**SAP30BP, SAP30 binding protein in Chlorocebus sabaeus [A0A0D9QXT1]**

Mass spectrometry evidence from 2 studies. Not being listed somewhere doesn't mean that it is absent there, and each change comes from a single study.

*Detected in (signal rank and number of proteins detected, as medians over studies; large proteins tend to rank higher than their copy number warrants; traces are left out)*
Vero E6 cells; no. 2100 of 6100 (1 study)
Vero E6 cells (Chlorocebus sabaeus with Severe acute respiratory syndrome coronavirus 2); no. 2300 of 6100 (1 study)
COS-7 cells; no. 3100 of 7900 (1 study)